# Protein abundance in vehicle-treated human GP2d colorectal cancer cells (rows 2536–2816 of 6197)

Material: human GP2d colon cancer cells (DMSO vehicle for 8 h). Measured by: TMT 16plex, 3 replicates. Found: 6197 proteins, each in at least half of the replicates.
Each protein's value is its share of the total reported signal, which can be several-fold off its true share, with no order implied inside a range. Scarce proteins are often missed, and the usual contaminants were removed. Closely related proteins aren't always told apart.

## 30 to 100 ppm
AAMP – Angio-associated migratory cell protein [Q13685]
ABCB10 – ATP-binding cassette sub-family B member 10, mitochondrial [Q9NRK6]
ABCB6 – ATP-binding cassette sub-family B member 6 [Q9NP58]
ABHD16A – Phosphatidylserine lipase ABHD16A [O95870]
ABT1 – Activator of basal transcription 1 [Q9ULW3]
ACADSB – Short/branched chain specific acyl-CoA dehydrogenase, mitochondrial [P45954]
ADD1 – Alpha-adducin [P35611]
ADD3 – Gamma-adducin [Q9UEY8]
ADGRE5 – Adhesion G protein-coupled receptor E5 [P48960]
AGFG1 – Arf-GAP domain and FG repeat-containing protein 1 [P52594]
AK6 – Adenylate kinase isoenzyme 6 [Q9Y3D8]
AKAP8 – A-kinase anchor protein 8 [O43823]
AKT1 – RAC-alpha serine/threonine-protein kinase [P31749]
ALG5 – Dolichyl-phosphate beta-glucosyltransferase [Q9Y673]
ANAPC5 – Anaphase-promoting complex subunit 5 [Q9UJX4]
ANKLE2 – Ankyrin repeat and LEM domain-containing protein 2 [Q86XL3]
ANKRD17 – Ankyrin repeat domain-containing protein 17 [O75179]
AP1M1 – AP-1 complex subunit mu-1 [Q9BXS5]
APIP – Methylthioribulose-1-phosphate dehydratase [Q96GX9]
ARHGEF12 – Rho guanine nucleotide exchange factor 12 [Q9NZN5]
ARID4B – AT-rich interactive domain-containing protein 4B [Q4LE39]
ARMC8 – Armadillo repeat-containing protein 8 [Q8IUR7]
ASL – Argininosuccinate lyase [P04424]
ATG4B – Cysteine protease ATG4B [Q9Y4P1]
ATG5 – Autophagy protein 5 [Q9H1Y0]
ATOX1 – Copper transport protein ATOX1 [O00244]
ATP5MJ – ATP synthase F(0) complex subunit j, mitochondrial [P56378]
BAX – Apoptosis regulator BAX [Q07812]
BCAR1 – Breast cancer anti-estrogen resistance protein 1 [P56945]
BICD2 – Protein bicaudal D homolog 2 [Q8TD16]
BLVRA – Biliverdin reductase A [P53004]
BOD1L1 – Biorientation of chromosomes in cell division protein 1-like 1 [Q8NFC6]
BROX – BRO1 domain-containing protein BROX [Q5VW32]
BUB1B – Mitotic checkpoint serine/threonine-protein kinase BUB1 beta [O60566]
C9orf78 – Splicing factor C9orf78 [Q9NZ63]
CCNT1 – Cyclin-T1 [O60563]
CDKN2AIP – CDKN2A-interacting protein [Q9NXV6]
CEACAM6 – Cell adhesion molecule CEACAM6 [P40199]
CENPF – Centromere protein F [P49454]
CEP170B – Centrosomal protein of 170 kDa protein B [Q9Y4F5]
CHAF1A – Chromatin assembly factor 1 subunit A [Q13111]
CHAF1B – Chromatin assembly factor 1 subunit B [Q13112]
CHD7 – Chromodomain-helicase-DNA-binding protein 7 [Q9P2D1]
CHMP1A – Charged multivesicular body protein 1a [Q9HD42]
CHMP5 – Charged multivesicular body protein 5 [Q9NZZ3]
CHMP7 – Charged multivesicular body protein 7 [Q8WUX9]
CISD1 – CDGSH iron-sulfur domain-containing protein 1 [Q9NZ45]
CIT – Citron Rho-interacting kinase [O14578]
CNOT4 – CCR4-NOT transcription complex subunit 4 [O95628]
COG6 – Conserved oligomeric Golgi complex subunit 6 [Q9Y2V7]
COPS3 – COP9 signalosome complex subunit 3 [Q9UNS2]
CPSF2 – Cleavage and polyadenylation specificity factor subunit 2 [Q9P2I0]
CROCC – Rootletin [Q5TZA2]
CRYL1 – Lambda-crystallin homolog [Q9Y2S2]
CYB5A – Cytochrome b5 [P00167]
DARS2 – Aspartate--tRNA ligase, mitochondrial [Q6PI48]
DCAF7 – DDB1- and CUL4-associated factor 7 [P61962]
DCTN4 – Dynactin subunit 4 [Q9UJW0]
DCTPP1 – dCTP pyrophosphatase 1 [Q9H773]
DDRGK1 – DDRGK domain-containing protein 1 [Q96HY6]
DDX31 – ATP-dependent DNA helicase DDX31 [Q9H8H2]
DDX49 – Probable ATP-dependent RNA helicase DDX49 [Q9Y6V7]
DDX55 – ATP-dependent RNA helicase DDX55 [Q8NHQ9]
DHPS – Deoxyhypusine synthase [P49366]
DHRS7 – Dehydrogenase/reductase SDR family member 7 [Q9Y394]
DLGAP5 – Disks large-associated protein 5 [Q15398]
DNAJB6 – DnaJ homolog subfamily B member 6 [O75190]
DNAJC10 – DnaJ homolog subfamily C member 10 [Q8IXB1]
DNMBP – Dynamin-binding protein [Q6XZF7]
DOCK5 – Dedicator of cytokinesis protein 5 [Q9H7D0]
DOCK6 – Dedicator of cytokinesis protein 6 [Q96HP0]
DOCK9 – Dedicator of cytokinesis protein 9 [Q9BZ29]
DPH2 – 2-(3-amino-3-carboxypropyl)histidine synthase subunit 2 [Q9BQC3]
EARS2 – Nondiscriminating glutamyl-tRNA synthetase EARS2, mitochondrial [Q5JPH6]
ECHDC3 – Enoyl-CoA hydratase domain-containing protein 3, mitochondrial [Q96DC8]
EEPD1 – Endonuclease/exonuclease/phosphatase family domain-containing protein 1 [Q7L9B9]
EIF2B3 – Translation initiation factor eIF2B subunit gamma [Q9NR50]
EP400 – E1A-binding protein p400 [Q96L91]
EPB41L1 – Band 4.1-like protein 1 [Q9H4G0]
FABP1 – Fatty acid-binding protein, liver [P07148]
FAF1 – FAS-associated factor 1 [Q9UNN5]
FAHD2A/FAHD2B – Oxaloacetate tautomerase FAHD2A, mitochondrial [Q96GK7]
FAM114A1 – Protein NOXP20 [Q8IWE2]
FAR1 – Fatty acyl-CoA reductase 1 [Q8WVX9]
FARP2 – FERM, ARHGEF and pleckstrin domain-containing protein 2 [O94887]
FASTKD2 – FAST kinase domain-containing protein 2, mitochondrial [Q9NYY8]
FDX1 – Adrenodoxin, mitochondrial [P10109]
FHOD1 – FH1/FH2 domain-containing protein 1 [Q9Y613]
GABARAPL2 – Gamma-aminobutyric acid receptor-associated protein-like 2 [P60520]
GAR1 – H/ACA ribonucleoprotein complex subunit 1 [Q9NY12]
GCLM – Glutamate--cysteine ligase regulatory subunit [P48507]
GCSH – Glycine cleavage system H protein, mitochondrial [P23434]
GINS3 – DNA replication complex GINS protein PSF3 [Q9BRX5]
GLB1 – Beta-galactosidase [P16278]
GLTP – Glycolipid transfer protein [Q9NZD2]
GMPR2 – GMP reductase 2 [Q9P2T1]
GNPAT – Dihydroxyacetone phosphate acyltransferase [O15228]
GOLGA3 – Golgin subfamily A member 3 [Q08378]
GOLGA5 – Golgin subfamily A member 5 [Q8TBA6]
GOLPH3L – Golgi phosphoprotein 3-like [Q9H4A5]
GPS1 – COP9 signalosome complex subunit 1 [Q13098]
GRWD1 – Glutamate-rich WD repeat-containing protein 1 [Q9BQ67]
GSPT2 – Eukaryotic peptide chain release factor GTP-binding subunit ERF3B [Q8IYD1]
GSTT1 – Glutathione S-transferase theta-1 [P30711]
GTF2B – Transcription initiation factor IIB [Q00403]
GTF2E1 – General transcription factor IIE subunit 1 [P29083]
HACL1 – 2-hydroxyacyl-CoA lyase 1 [Q9UJ83]
HEBP1 – Heme-binding protein 1 [Q9NRV9]
HERC2 – E3 ubiquitin-protein ligase HERC2 [O95714]
HIBADH – 3-hydroxyisobutyrate dehydrogenase, mitochondrial [P31937]
HLA-B – HLA class I histocompatibility antigen, B alpha chain [P01889]
HLTF – Helicase-like transcription factor [Q14527]
HMGCL – Hydroxymethylglutaryl-CoA lyase, mitochondrial [P35914]
HSPBP1 – Hsp70-binding protein 1 [Q9NZL4]
IFIT5 – Interferon-induced protein with tetratricopeptide repeats 5 [Q13325]
IMP3 – U3 small nucleolar ribonucleoprotein protein IMP3 [Q9NV31]
INCENP – Inner centromere protein [Q9NQS7]
IQGAP3 – Ras GTPase-activating-like protein IQGAP3 [Q86VI3]
ISOC1 – Isochorismatase domain-containing protein 1 [Q96CN7]
KGD4 – Alpha-ketoglutarate dehydrogenase component 4 [P82909]
KIF13B – Kinesin-like protein KIF13B [Q9NQT8]
KIF1C – Kinesin-like protein KIF1C [O43896]
KPNA4 – Importin subunit alpha-3 [O00629]
LAMP2 – Lysosome-associated membrane glycoprotein 2 [P13473]
LCMT1 – Leucine carboxyl methyltransferase 1 [Q9UIC8]
LIG3 – DNA ligase 3 [P49916]
LIMD1 – LIM domain-containing protein 1 [Q9UGP4]
LIN7C – Protein lin-7 homolog C [Q9NUP9]
LLPH – Protein LLP homolog [Q9BRT6]
LSM8 – U6 snRNA-associated Sm-like protein LSm8 [O95777]
LZTFL1 – Leucine zipper transcription factor-like protein 1 [Q9NQ48]
MAP1S – Microtubule-associated protein 1S [Q66K74]
MAPK13 – Mitogen-activated protein kinase 13 [O15264]
MAPK9/MAPK10 – Mitogen-activated protein kinase 9 [P45984]
MICU2 – Calcium uptake protein 2, mitochondrial [Q8IYU8]
MINK1 – Misshapen-like kinase 1 [Q8N4C8]
MOB1A/MOB1B – MOB kinase activator 1A [Q9H8S9]
MPHOSPH6 – M-phase phosphoprotein 6 [Q99547]
MRPL17 – Large ribosomal subunit protein bL17m [Q9NRX2]
MRPL28 – Large ribosomal subunit protein bL28m [Q13084]
MRPL4 – Large ribosomal subunit protein uL4m [Q9BYD3]
MRPL9 – Large ribosomal subunit protein bL9m [Q9BYD2]
MRPS26 – Small ribosomal subunit protein mS26 [Q9BYN8]
MRPS28 – Small ribosomal subunit protein bS1m [Q9Y2Q9]
MRPS34 – Small ribosomal subunit protein mS34 [P82930]
MSI2 – RNA-binding protein Musashi homolog 2 [Q96DH6]
MTX2 – Metaxin-2 [O75431]
NAA35 – N-alpha-acetyltransferase 35, NatC auxiliary subunit [Q5VZE5]
NACC1 – Nucleus accumbens-associated protein 1 [Q96RE7]
NAGK – N-acetyl-D-glucosamine kinase [Q9UJ70]
NDUFA5 – NADH dehydrogenase [ubiquinone] 1 alpha subcomplex subunit 5 [Q16718]
NFS1 – Cysteine desulfurase [Q9Y697]
NHP2 – H/ACA ribonucleoprotein complex subunit 2 [Q9NX24]
NHSL3 – NHS-like protein 3 [Q9P206]
NMNAT1 – Nicotinamide/nicotinic acid mononucleotide adenylyltransferase 1 [Q9HAN9]
NOP53 – Ribosome biogenesis protein NOP53 [Q9NZM5]
NOSIP – Nitric oxide synthase-interacting protein [Q9Y314]
NSA2 – Ribosome biogenesis protein NSA2 homolog [O95478]
NUMB – Protein numb homolog [P49757]
OPLAH – 5-oxoprolinase [O14841]
ORC2 – Origin recognition complex subunit 2 [Q13416]
ORC3 – Origin recognition complex subunit 3 [Q9UBD5]
OSBPL9 – Oxysterol-binding protein-related protein 9 [Q96SU4]
OTULIN – Ubiquitin thioesterase otulin [Q96BN8]
OXA1L – Mitochondrial inner membrane protein OXA1L [Q15070]
PALD1 – Paladin [Q9ULE6]
PARG – Poly(ADP-ribose) glycohydrolase [Q86W56]
PCF11 – Pre-mRNA cleavage complex 2 protein Pcf11 [O94913]
PCID2 – PCI domain-containing protein 2 [Q5JVF3]
PCSK9 – Proprotein convertase subtilisin/kexin type 9 [Q8NBP7]
PFDN4 – Prefoldin subunit 4 [Q9NQP4]
PFKP – ATP-dependent 6-phosphofructokinase, platelet type [Q01813]
PGK2 – Phosphoglycerate kinase 2 [P07205]
PGM3 – Phosphoacetylglucosamine mutase [O95394]
PHC2 – Polyhomeotic-like protein 2 [Q8IXK0]
PHF6 – PHD finger protein 6 [Q8IWS0]
PHKA1 – Phosphorylase b kinase regulatory subunit alpha, skeletal muscle isoform [P46020]
PHYH – Phytanoyl-CoA dioxygenase, peroxisomal [O14832]
PLK1 – Serine/threonine-protein kinase PLK1 [P53350]
PLPP2 – Phospholipid phosphatase 2 [O43688]
PNPO – Pyridoxine-5'-phosphate oxidase [Q9NVS9]
POGZ – Pogo transposable element with ZNF domain [Q7Z3K3]
POLR2E – DNA-directed RNA polymerases I, II, and III subunit RPABC1 [P19388]
PPIE – Peptidyl-prolyl cis-trans isomerase E [Q9UNP9]
PPIG – Peptidyl-prolyl cis-trans isomerase G [Q13427]
PPIL1 – Peptidyl-prolyl cis-trans isomerase-like 1 [Q9Y3C6]
PPIP5K2 – Inositol hexakisphosphate and diphosphoinositol-pentakisphosphate kinase 2 [O43314]
PPP1R2/PPP1R2B – Protein phosphatase inhibitor 2 [P41236]
PPP4R3B – Serine/threonine-protein phosphatase 4 regulatory subunit 3B [Q5MIZ7]
PREB – Guanine nucleotide-exchange factor SEC12 [Q9HCU5]
PRKRIP1 – PRKR-interacting protein 1 [Q9H875]
PSMB6 – Proteasome subunit beta type-6 [P28072]
PSME3IP1 – PSME3-interacting protein [Q9GZU8]
PTGR1 – Prostaglandin reductase 1 [Q14914]
PTK2 – Focal adhesion kinase 1 [Q05397]
PTRH2 – Peptidyl-tRNA hydrolase 2, mitochondrial [Q9Y3E5]
RAB13 – Ras-related protein Rab-13 [P51153]
RAB25 – Ras-related protein Rab-25 [P57735]
RAB5B – Ras-related protein Rab-5B [P61020]
RAB9A – Ras-related protein Rab-9A [P51151]
RABGAP1 – Rab GTPase-activating protein 1 [Q9Y3P9]
RABL3 – Rab-like protein 3 [Q5HYI8]
RABL6 – Rab-like protein 6 [Q3YEC7]
RAD1 – Cell cycle checkpoint protein RAD1 [O60671]
RALA – Ras-related protein Ral-A [P11233]
RARS2 – Probable arginine--tRNA ligase, mitochondrial [Q5T160]
RBM27 – RNA-binding protein 27 [Q9P2N5]
RBM3 – RNA-binding protein 3 [P98179]
RCL1 – RNA 3'-terminal phosphate cyclase-like protein [Q9Y2P8]
RCOR1 – REST corepressor 1 [Q9UKL0]
RER1 – Protein RER1 [O15258]
RMDN1 – Regulator of microtubule dynamics protein 1 [Q96DB5]
RNPS1 – RNA-binding protein with serine-rich domain 1 [Q15287]
RP2 – Protein XRP2 [O75695]
RPA3 – Replication protein A 14 kDa subunit [P35244]
RPP30 – Ribonuclease P protein subunit p30 [P78346]
RPRD1A – Regulation of nuclear pre-mRNA domain-containing protein 1A [Q96P16]
RPS29 – Small ribosomal subunit protein uS14 [P62273]
RRP7A – Ribosomal RNA-processing protein 7 homolog A [Q9Y3A4]
RRP8 – Ribosomal RNA-processing protein 8 [O43159]
S100A4 – Protein S100-A4 [P26447]
SAMHD1 – Deoxynucleoside triphosphate triphosphohydrolase SAMHD1 [Q9Y3Z3]
SAP30BP – SAP30-binding protein [Q9UHR5]
SBF1 – Myotubularin-related protein 5 [O95248]
SCAF4 – SR-related and CTD-associated factor 4 [O95104]
SCPEP1 – Retinoid-inducible serine carboxypeptidase [Q9HB40]
SEC24B – Protein transport protein Sec24B [O95487]
SETD2 – Histone-lysine N-methyltransferase SETD2 [Q9BYW2]
SFSWAP – Splicing factor, suppressor of white-apricot homolog [Q12872]
SHPK – Sedoheptulokinase [Q9UHJ6]
SLC16A3 – Monocarboxylate transporter 4 [O15427]
SLC25A1 – Tricarboxylate transport protein, mitochondrial [P53007]
SLC7A5 – Large neutral amino acids transporter small subunit 1 [Q01650]
SLU7 – Pre-mRNA-splicing factor SLU7 [O95391]
SNRPB2 – U2 small nuclear ribonucleoprotein B'' [P08579]
SNTB1 – Beta-1-syntrophin [Q13884]
SNU13 – NHP2-like protein 1 [P55769]
SPINT1 – Kunitz-type protease inhibitor 1 [O43278]
SQLE – Squalene monooxygenase [Q14534]
SQSTM1 – Sequestosome-1 [Q13501]
SRA1 – Steroid receptor RNA activator 1 [Q9HD15]
SRSF11 – Serine/arginine-rich splicing factor 11 [Q05519]
STAM – Signal transducing adapter molecule 1 [Q92783]
STEAP3 – Metalloreductase STEAP3 [Q658P3]
STRIP1 – Striatin-interacting protein 1 [Q5VSL9]
STX4 – Syntaxin-4 [Q12846]
SUZ12 – Polycomb protein SUZ12 [Q15022]
TACC1 – Transforming acidic coiled-coil-containing protein 1 [O75410]
TAOK3 – Serine/threonine-protein kinase TAO3 [Q9H2K8]
TAP1 – Antigen peptide transporter 1 [Q03518]
TASOR2 – Protein TASOR 2 [Q5VWN6]
TFB2M – Dimethyladenosine transferase 2, mitochondrial [Q9H5Q4]
THOC5 – THO complex subunit 5 [Q13769]
TIMM9 – Mitochondrial import inner membrane translocase subunit Tim9 [Q9Y5J7]
TK1 – Thymidine kinase, cytosolic [P04183]
TOLLIP – Toll-interacting protein [Q9H0E2]
TRA2A – Transformer-2 protein homolog alpha [Q13595]
TRAPPC8 – Trafficking protein particle complex subunit 8 [Q9Y2L5]
TRIM16/TRIM16L – Tripartite motif-containing protein 16 [O95361]
TRIM2 – Tripartite motif-containing protein 2 [Q9C040]
TRIM26 – Tripartite motif-containing protein 26 [Q12899]
TUBB8 – Tubulin beta-8 chain [Q3ZCM7]
TXN2 – Thioredoxin, mitochondrial [Q99757]
UBR1 – E3 ubiquitin-protein ligase UBR1 [Q8IWV7]
UBR2 – E3 ubiquitin-protein ligase UBR2 [Q8IWV8]
UBXN1 – UBX domain-containing protein 1 [Q04323]
UBXN4 – UBX domain-containing protein 4 [Q92575]
UQCR10 – Cytochrome b-c1 complex subunit 9 [Q9UDW1]
UQCRH/UQCRHL – Cytochrome b-c1 complex subunit 6, mitochondrial [P07919]
UROD – Uroporphyrinogen decarboxylase [P06132]
USP36 – Ubiquitin carboxyl-terminal hydrolase 36 [Q9P275]
UTP3 – Something about silencing protein 10 [Q9NQZ2]
UTP6 – U3 small nucleolar RNA-associated protein 6 homolog [Q9NYH9]
VPS28 – Vacuolar protein sorting-associated protein 28 homolog [Q9UK41]
WDR44 – WD repeat-containing protein 44 [Q5JSH3]
WRNIP1 – ATPase WRNIP1 [Q96S55]
XXYLT1 – Xyloside xylosyltransferase 1 [Q8NBI6]
YEATS4 – YEATS domain-containing protein 4 [O95619]
YY1 – Transcriptional repressor protein YY1 [P25490]
ZC3H7B – Zinc finger CCCH domain-containing protein 7B [Q9UGR2]
ZNG1A/ZNG1B – Zinc-regulated GTPase metalloprotein activator 1A [Q9BRT8]